TCDM_09813 (Trichohyalin-plectin-homology domain-containing protein), Trypanosoma cruzi

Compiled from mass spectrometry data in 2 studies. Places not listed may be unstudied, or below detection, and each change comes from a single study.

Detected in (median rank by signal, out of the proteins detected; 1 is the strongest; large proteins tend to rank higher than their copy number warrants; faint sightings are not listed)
- cultured cells [#900 of 3400 (2 studies, 420 to 1400)]
- cultured cells (Trypanosoma cruzi with Rattus norvegicus) [#1200 of 3100 (1 study)]

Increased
- Trypanosoma cruzi Sylvio X10 metacyclic trypomastigotes purified from culture vs Trypanosoma cruzi Sylvio X10 epimastigotes from axenic culture; metacyclic trypomastigotes vs epimastigotes: 6× (n=4)
- Trypanosoma cruzi Sylvio X10 cell culture-derived trypomastigotes from infected H9-C2 cardiomyocyte cultures vs Trypanosoma cruzi Sylvio X10 epimastigotes from axenic culture; cell-derived trypomastigotes vs epimastigotes: 4× (n=4)